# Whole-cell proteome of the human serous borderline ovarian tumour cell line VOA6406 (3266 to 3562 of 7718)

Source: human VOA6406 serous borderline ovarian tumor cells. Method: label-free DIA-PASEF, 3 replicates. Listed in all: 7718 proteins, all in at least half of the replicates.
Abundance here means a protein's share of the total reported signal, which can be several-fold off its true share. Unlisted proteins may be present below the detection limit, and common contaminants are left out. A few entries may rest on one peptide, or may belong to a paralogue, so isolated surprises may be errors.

| rank | gene | protein id | share (ppm) |
| --- | --- | --- | --- |
| 3266 | ZNF281 | Q9Y2X9 | 46 |
| 3267 | CLASP2 | O75122 | 46 |
| 3268 | RNMT | O43148 | 46 |
| 3269 | TTC38 | Q5R3I4 | 46 |
| 3270 | IQSEC1 | Q6DN90 | 46 |
| 3271 | MSH3 | P20585 | 46 |
| 3272 | DNAH5 | Q8TE73 | 46 |
| 3273 | BASP1 | P80723 | 46 |
| 3274 | GNG12 | Q9UBI6 | 46 |
| 3275 | URB2 | Q14146 | 46 |
| 3276 | ARMC6 | Q6NXE6 | 46 |
| 3277 | HERC2 | O95714 | 46 |
| 3278 | WRNIP1 | Q96S55 | 46 |
| 3279 | SLC27A1 | Q6PCB7 | 46 |
| 3280 | C5orf22 | Q49AR2 | 46 |
| 3281 | PRKRA | O75569 | 46 |
| 3282 | GTPBP8 | Q8N3Z3 | 46 |
| 3283 | ASB16 | Q96NS5 | 46 |
| 3284 | CENPA | P49450 | 46 |
| 3285 | PLSCR1 | O15162 | 46 |
| 3286 | FNDC3B | Q53EP0 | 46 |
| 3287 | TSFM | P43897 | 45 |
| 3288 | TRIM23 | P36406 | 45 |
| 3289 | DDX31 | Q9H8H2 | 45 |
| 3290 | PTGS1 | P23219 | 45 |
| 3291 | MXRA7 | P84157 | 45 |
| 3292 | SPOUT1 | Q5T280 | 45 |
| 3293 | MAML3 | Q96JK9 | 45 |
| 3294 | ELF1 | P32519 | 45 |
| 3295 | DVL2 | O14641 | 45 |
| 3296 | ELL | P55199 | 45 |
| 3297 | LIMD1 | Q9UGP4 | 45 |
| 3298 | CERT1 | Q9Y5P4 | 45 |
| 3299 | HMCN2 | Q8NDA2 | 45 |
| 3300 | MAPRE3 | Q9UPY8 | 45 |
| 3301 | POLR2J | P52435 | 45 |
| 3302 | CCNT1 | O60563 | 45 |
| 3303 | TMX2 | Q9Y320 | 45 |
| 3304 | RAB27A | P51159 | 45 |
| 3305 | MRPL40 | Q9NQ50 | 45 |
| 3306 | D2HGDH | Q8N465 | 45 |
| 3307 | KIF2C | Q99661 | 45 |
| 3308 | CNOT10 | Q9H9A5 | 45 |
| 3309 | EPS15 | P42566 | 45 |
| 3310 | ATP2B1 | P20020 | 45 |
| 3311 | SRFBP1 | Q8NEF9 | 45 |
| 3312 | AKAP13 | Q12802 | 45 |
| 3313 | HIF1AN | Q9NWT6 | 45 |
| 3314 | BTAF1 | O14981 | 45 |
| 3315 | UBFD1 | O14562 | 45 |
| 3316 | CTU1 | Q7Z7A3 | 45 |
| 3317 | CKB | P12277 | 45 |
| 3318 | ASL | P04424 | 45 |
| 3319 | PSMB10 | P40306 | 45 |
| 3320 | TP53BP2 | Q13625 | 45 |
| 3321 | ERGIC3 | Q9Y282 | 45 |
| 3322 | FIS1 | Q9Y3D6 | 45 |
| 3323 | TGS1 | Q96RS0 | 45 |
| 3324 | OTUD4 | Q01804 | 45 |
| 3325 | SAE1 | Q9UBE0 | 45 |
| 3326 | ZNF593 | O00488 | 45 |
| 3327 | NFATC2IP | Q8NCF5 | 45 |
| 3328 | DTX3L | Q8TDB6 | 45 |
| 3329 | HEPACAM2 | A8MVW5 | 45 |
| 3330 | NT5DC1 | Q5TFE4 | 45 |
| 3331 | FARS2 | O95363 | 45 |
| 3332 | HAT1 | O14929 | 45 |
| 3333 | THOC3 | Q96J01 | 45 |
| 3334 | RAB4A | P20338 | 45 |
| 3335 | GPATCH4 | Q5T3I0 | 45 |
| 3336 | RPLP1 | P05386 | 45 |
| 3337 | WDR74 | Q6RFH5 | 45 |
| 3338 | INTS7 | Q9NVH2 | 44 |
| 3339 | IQGAP3 | Q86VI3 | 44 |
| 3340 | HTATSF1 | O43719 | 44 |
| 3341 | CAMK2D | Q13557 | 44 |
| 3342 | ASF1A | Q9Y294 | 44 |
| 3343 | PDHX | O00330 | 44 |
| 3344 | TSC22D4 | Q9Y3Q8 | 44 |
| 3345 | H6PD | O95479 | 44 |
| 3346 | EXOSC1 | Q9Y3B2 | 44 |
| 3347 | PHLDA2 | Q53GA4 | 44 |
| 3348 | EXOC2 | Q96KP1 | 44 |
| 3349 | SNX4 | O95219 | 44 |
| 3350 | CUX1 | Q13948 | 44 |
| 3351 | POU2F1 | P14859 | 44 |
| 3352 | CDS2 | O95674 | 44 |
| 3353 | GCC2 | Q8IWJ2 | 44 |
| 3354 | UTP11 | Q9Y3A2 | 44 |
| 3355 | REPS1 | Q96D71 | 44 |
| 3356 | ERC1 | Q8IUD2 | 44 |
| 3357 | NELFE | P18615 | 44 |
| 3358 | SGSH | P51688 | 44 |
| 3359 | FYCO1 | Q9BQS8 | 44 |
| 3360 | RSBN1L | Q6PCB5 | 44 |
| 3361 | FOXRED1 | Q96CU9 | 44 |
| 3362 | ELMO2 | Q96JJ3 | 44 |
| 3363 | POLR1F | Q3B726 | 44 |
| 3364 | EXT2 | Q93063 | 44 |
| 3365 | NCAPD3 | P42695 | 44 |
| 3366 | ALG13 | Q9NP73 | 44 |
| 3367 | HK2 | P52789 | 44 |
| 3368 | TMEM70 | Q9BUB7 | 44 |
| 3369 | RUFY1 | Q96T51 | 44 |
| 3370 | CSNK1A1 | P48729 | 44 |
| 3371 | STAU2 | Q9NUL3 | 44 |
| 3372 | SORBS3 | O60504 | 44 |
| 3373 | BAG5 | Q9UL15 | 44 |
| 3374 | LSM14B | Q9BX40 | 44 |
| 3375 | DNAJC3 | Q13217 | 44 |
| 3376 | PEX5 | P50542 | 44 |
| 3377 | ASAP2 | O43150 | 44 |
| 3378 | ASDURF | L0R819 | 44 |
| 3379 | CDK13 | Q14004 | 44 |
| 3380 | SMARCE1 | Q969G3 | 44 |
| 3381 | ASCC1 | Q8N9N2 | 44 |
| 3382 | SCPEP1 | Q9HB40 | 44 |
| 3383 | LRCH1 | Q9Y2L9 | 44 |
| 3384 | ADISSP | Q9GZN8 | 44 |
| 3385 | ATF7IP | Q6VMQ6 | 44 |
| 3386 | GGCX | P38435 | 44 |
| 3387 | RSL24D1 | Q9UHA3 | 44 |
| 3388 | KDM2A | Q9Y2K7 | 44 |
| 3389 | MFSD10 | Q14728 | 44 |
| 3390 | SELENOS | Q9BQE4 | 43 |
| 3391 | UBR5 | O95071 | 43 |
| 3392 | PNKP | Q96T60 | 43 |
| 3393 | CPSF4 | O95639 | 43 |
| 3394 | CEP43 | O95684 | 43 |
| 3395 | PRP4K | Q13523 | 43 |
| 3396 | KDM4B | O94953 | 43 |
| 3397 | FTL | P02792 | 43 |
| 3398 | GLG1 | Q92896 | 43 |
| 3399 | SRRM1 | Q8IYB3 | 43 |
| 3400 | SLC1A5 | Q15758 | 43 |
| 3401 | EXOC8 | Q8IYI6 | 43 |
| 3402 | ALDH6A1 | Q02252 | 43 |
| 3403 | METAP2 | P50579 | 43 |
| 3404 | DOCK1 | Q14185 | 43 |
| 3405 | MPST | P25325 | 43 |
| 3406 | SCYL2 | Q6P3W7 | 43 |
| 3407 | PPP1R8 | Q12972 | 43 |
| 3408 | EIF2B5 | Q13144 | 43 |
| 3409 | GSTZ1 | O43708 | 43 |
| 3410 | HMGA2 | P52926 | 43 |
| 3411 | KIF15 | Q9NS87 | 43 |
| 3412 | RBM19 | Q9Y4C8 | 43 |
| 3413 | EARS2 | Q5JPH6 | 43 |
| 3414 | VRK2 | Q86Y07 | 43 |
| 3415 | HACD3 | Q9P035 | 43 |
| 3416 | NFIB | O00712 | 43 |
| 3417 | POLR2H | P52434 | 43 |
| 3418 | MIA3 | Q5JRA6 | 43 |
| 3419 | ASCC3 | Q8N3C0 | 43 |
| 3420 | GET4 | Q7L5D6 | 43 |
| 3421 | TRIM33 | Q9UPN9 | 43 |
| 3422 | RABIF | P47224 | 43 |
| 3423 | SPCS1 | Q9Y6A9 | 43 |
| 3424 | CWC15 | Q9P013 | 43 |
| 3425 | CHCHD1 | Q96BP2 | 43 |
| 3426 | MEIS1 | O00470 | 43 |
| 3427 | INTS5 | Q6P9B9 | 43 |
| 3428 | DHX37 | Q8IY37 | 43 |
| 3429 | COA4 | Q9NYJ1 | 43 |
| 3430 | SLC25A46 | Q96AG3 | 43 |
| 3431 | ABR | Q12979 | 43 |
| 3432 | HDHD3 | Q9BSH5 | 43 |
| 3433 | PI4K2A | Q9BTU6 | 43 |
| 3434 | SLC27A4 | Q6P1M0 | 43 |
| 3435 | DCAKD | Q8WVC6 | 43 |
| 3436 | EXOC5 | O00471 | 43 |
| 3437 | SPATA18 | Q8TC71 | 43 |
| 3438 | KDM3B | Q7LBC6 | 43 |
| 3439 | LIG1 | P18858 | 43 |
| 3440 | EIF2B2 | P49770 | 43 |
| 3441 | SMCHD1 | A6NHR9 | 43 |
| 3442 | ME1 | P48163 | 42 |
| 3443 | AATF | Q9NY61 | 42 |
| 3444 | NQO1 | P15559 | 42 |
| 3445 | NUP160 | Q12769 | 42 |
| 3446 | KIF13B | Q9NQT8 | 42 |
| 3447 | ARMC8 | Q8IUR7 | 42 |
| 3448 | K7EQZ3 | K7EQZ3 | 42 |
| 3449 | HPS3 | Q969F9 | 42 |
| 3450 | RUFY2 | Q8WXA3 | 42 |
| 3451 | PATL1 | Q86TB9 | 42 |
| 3452 | RELL1 | Q8IUW5 | 42 |
| 3453 | THEM6 | Q8WUY1 | 42 |
| 3454 | CDC123 | O75794 | 42 |
| 3455 | TAGLN3 | Q9UI15 | 42 |
| 3456 | NADK2 | Q4G0N4 | 42 |
| 3457 | AGO1 | Q9UL18 | 42 |
| 3458 | ARFGEF2 | Q9Y6D5 | 42 |
| 3459 | NVL | O15381 | 42 |
| 3460 | JMJD6 | Q6NYC1 | 42 |
| 3461 | HTRA2 | O43464 | 42 |
| 3462 | DDI2 | Q5TDH0 | 42 |
| 3463 | HS1BP3 | Q53T59 | 42 |
| 3464 | PHRF1 | Q9P1Y6 | 42 |
| 3465 | HERC4 | Q5GLZ8 | 42 |
| 3466 | POM121C | A8CG34 | 42 |
| 3467 | LSG1 | Q9H089 | 42 |
| 3468 | IPO8 | O15397 | 42 |
| 3469 | COX7A2L | O14548 | 42 |
| 3470 | SLC38A1 | Q9H2H9 | 42 |
| 3471 | VPS13A | Q96RL7 | 42 |
| 3472 | MIA2 | Q96PC5 | 42 |
| 3473 | MRPL44 | Q9H9J2 | 42 |
| 3474 | PHF6 | Q8IWS0 | 42 |
| 3475 | EI24 | O14681 | 42 |
| 3476 | NDRG3 | Q9UGV2 | 42 |
| 3477 | AVL9 | Q8NBF6 | 42 |
| 3478 | ELAC2 | Q9BQ52 | 42 |
| 3479 | STK10 | O94804 | 42 |
| 3480 | GOLGA4 | Q13439 | 42 |
| 3481 | PLA2G15 | Q8NCC3 | 42 |
| 3482 | MTRES1 | Q9P0P8 | 42 |
| 3483 | WDR62 | O43379 | 42 |
| 3484 | CLPTM1 | O96005 | 42 |
| 3485 | HOOK2 | Q96ED9 | 42 |
| 3486 | WDR70 | Q9NW82 | 42 |
| 3487 | NES | P48681 | 42 |
| 3488 | NFU1 | Q9UMS0 | 42 |
| 3489 | SUPV3L1 | Q8IYB8 | 42 |
| 3490 | CBX3 | Q13185 | 41 |
| 3491 | POLR2E | P19388 | 41 |
| 3492 | RACGAP1 | Q9H0H5 | 41 |
| 3493 | TGFBI | Q15582 | 41 |
| 3494 | RBM34 | P42696 | 41 |
| 3495 | CDC27 | P30260 | 41 |
| 3496 | DHX29 | Q7Z478 | 41 |
| 3497 | SH2D4A | Q9H788 | 41 |
| 3498 | MTOR | P42345 | 41 |
| 3499 | CHCHD6 | Q9BRQ6 | 41 |
| 3500 | EMC7 | Q9NPA0 | 41 |
| 3501 | LARP7 | Q4G0J3 | 41 |
| 3502 | TSC22D1 | Q15714 | 41 |
| 3503 | RBM33 | Q96EV2 | 41 |
| 3504 | LYRM7 | Q5U5X0 | 41 |
| 3505 | DLGAP4 | Q9Y2H0 | 41 |
| 3506 | TSC2 | P49815 | 41 |
| 3507 | CCDC198 | Q9NVL8 | 41 |
| 3508 | ZNF592 | Q92610 | 41 |
| 3509 | CCDC51 | Q96ER9 | 41 |
| 3510 | FMNL1 | O95466 | 41 |
| 3511 | EP400 | Q96L91 | 41 |
| 3512 | DNAJB12 | Q9NXW2 | 41 |
| 3513 | GCLM | P48507 | 41 |
| 3514 | EXOC7 | Q9UPT5 | 41 |
| 3515 | RAB5IF | Q9BUV8 | 41 |
| 3516 | RABL6 | Q3YEC7 | 41 |
| 3517 | TRRAP | Q9Y4A5 | 41 |
| 3518 | ARIH1 | Q9Y4X5 | 41 |
| 3519 | PPIE | Q9UNP9 | 41 |
| 3520 | SLC12A4 | Q9UP95 | 41 |
| 3521 | EDEM3 | Q9BZQ6 | 41 |
| 3522 | LRATD2 | Q96KN1 | 41 |
| 3523 | CCS | O14618 | 41 |
| 3524 | NGLY1 | Q96IV0 | 41 |
| 3525 | SUZ12 | Q15022 | 41 |
| 3526 | ATG4B | Q9Y4P1 | 41 |
| 3527 | CHMP4C | Q96CF2 | 41 |
| 3528 | PIK3R4 | Q99570 | 41 |
| 3529 | LLGL1 | Q15334 | 41 |
| 3530 | CEMIP2 | Q9UHN6 | 41 |
| 3531 | HSD17B7 | P56937 | 41 |
| 3532 | PLCD3 | Q8N3E9 | 40 |
| 3533 | POLE | Q07864 | 40 |
| 3534 | BOD1L1 | Q8NFC6 | 40 |
| 3535 | TMEM192 | Q8IY95 | 40 |
| 3536 | FTSJ1 | Q9UET6 | 40 |
| 3537 | GALNT6 | Q8NCL4 | 40 |
| 3538 | COL12A1 | Q99715 | 40 |
| 3539 | ATG16L1 | Q676U5 | 40 |
| 3540 | GALNT1 | Q10472 | 40 |
| 3541 | TLE5 | Q08117 | 40 |
| 3542 | CHD3 | Q12873 | 40 |
| 3543 | DNAAF10 | Q96MX6 | 40 |
| 3544 | OGFOD1 | Q8N543 | 40 |
| 3545 | RNF214 | Q8ND24 | 40 |
| 3546 | PXDN | Q92626 | 40 |
| 3547 | UBE2B | P63146 | 40 |
| 3548 | MPG | P29372 | 40 |
| 3549 | KCTD12 | Q96CX2 | 40 |
| 3550 | HYDIN | Q4G0P3 | 40 |
| 3551 | MMUT | P22033 | 40 |
| 3552 | PPP2R5D | Q14738 | 40 |
| 3553 | KAT7 | O95251 | 40 |
| 3554 | STX5 | Q13190 | 40 |
| 3555 | ITPR2 | Q14571 | 40 |
| 3556 | ANP32E | Q9BTT0 | 40 |
| 3557 | RBBP6 | Q7Z6E9 | 40 |
| 3558 | ABCC1 | P33527 | 40 |
| 3559 | GCHFR | P30047 | 40 |
| 3560 | NFATC2 | Q13469 | 40 |
| 3561 | TTC19 | Q6DKK2 | 40 |
| 3562 | TACC3 | Q9Y6A5 | 40 |